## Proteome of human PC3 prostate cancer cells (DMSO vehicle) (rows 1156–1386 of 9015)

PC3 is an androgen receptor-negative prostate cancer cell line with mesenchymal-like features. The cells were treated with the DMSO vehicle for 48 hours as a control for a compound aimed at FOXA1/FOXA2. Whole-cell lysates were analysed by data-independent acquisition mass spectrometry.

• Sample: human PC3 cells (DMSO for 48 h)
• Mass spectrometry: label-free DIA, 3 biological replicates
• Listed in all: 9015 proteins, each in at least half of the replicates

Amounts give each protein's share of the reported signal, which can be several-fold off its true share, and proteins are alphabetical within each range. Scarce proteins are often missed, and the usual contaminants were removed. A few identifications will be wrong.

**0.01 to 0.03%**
• ACBD3
• ADIRF
• ADNP
• AGK
• AIMP1
• AP2A2
• AP3M1
• ARHGAP1
• ARPC1B
• ARPC5
• ASNS
• ATP5ME
• ATP6V1B2
• BABAM2
• BAG6
• BCLAF1
• BMS1
• BOP1
• BTF3L4
• BYSL
• CACYBP
• CARS1
• CBR3
• CBX1
• CD151
• CD2AP
• CD320
• CD59
• CHAMP1
• CHID1
• CIRBP
• CKAP4
• CKAP5
• CLINT1
• CNPY2
• COL6A1
• COMT
• COPS2
• COPZ1
• COX5A
• COX7C
• CPSF6
• CPT1A
• CTNNBL1
• CTSZ
• DAZAP1
• DBN1
• DCAF8
• DDX19B
• DDX47
• DDX54
• DENR
• DKC1
• DLGAP5
• DNAJA1
• DNAJC8
• DNAJC9
• DPY30
• DPYSL2
• DRG2
• DSG2
• DTYMK
• ECH1
• ECPAS
• EEF1E1
• EGFR
• EIF3H
• EMC1
• EPS8L2
• F11R
• FDXR
• FIP1L1
• FTH1
• G3BP2
• GAA
• GALNT2
• GEMIN5
• GGCT
• GNAI3
• GNL3
• GPS1
• GPX8
• GRSF1
• GTF2F1
• GTF2I
• H2BC26
• HAT1
• HDLBP
• HEXB
• HLA-A
• HSD17B4
• HSP90AB2P
• IGF2R
• IPO9
• ITGB4
• KTN1
• LAS1L
• LETM1
• LIMS1
• LRRC20
• LSM3
• LUC7L2
• MAGOHB
• MAP2K2
• METAP1
• METAP2
• MGST3
• MIPEP
• MLEC
• MMS19
• MRPL11
• MRPL17
• MRPL3
• MRPL40
• MRPS18B
• MRPS7
• MT-ATP6
• MTAP
• MTX2
• MYDGF
• NAA25
• NANS
• NCDN
• NCEH1
• NDUFB9
• NDUFS1
• NDUFS2
• NDUFV1
• NHLRC2
• NIF3L1
• NPC2
• NT5E
• NUDCD1
• NUP133
• NUP85
• OCIAD2
• OTULIN
• PAFAH1B2
• PAIP1
• PAPSS1
• PDAP1
• PDP1
• PEX14
• PGM5
• PHF5A
• PIN1
• PLCG1
• PMPCB
• PNN
• PNPT1
• POLDIP2
• POLR1G
• PPIL1
• PPP4C
• PPP4R2
• PRDX4
• PREB
• PRPF4
• PRPSAP2
• PRRC2C
• PSIP1
• PSMD5
• PWP1
• QTRT2
• RAB1A
• RAB3GAP2
• RAB5B
• RAD23B
• RMDN3
• RNF114
• RPL34
• RPL7L1
• RRAGC
• RRBP1
• RRM1
• RRP15
• RTN4
• SAAL1
• SAMM50
• SBDS
• SDC1
• SDF2L1
• SEC31A
• SEC61A1
• SEPHS1
• SGTA
• SLC4A7
• SMARCA4
• SNRPB2
• SNX1
• SPCS2
• SPCS3
• SQOR
• SQSTM1
• SRC
• SRSF11
• STAU1
• STXBP2
• SUCLG2
• SUGT1
• SYPL1
• TARS2
• TBRG4
• TCOF1
• THEM6
• THOC1
• TIAL1
• TM9SF2
• TMX2
• TOP2B
• TTC1
• TTLL12
• UBE2E1
• UBR4
• UGGT1
• UQCRH
• USP5
• UTP15
• VASP
• VPS29
• WASHC5
• WDHD1
• WDR12
• XPO5
• XPOT
• YARS1
• YES1
• YIPF4
• YWHAH
• ZNF185
• ZPR1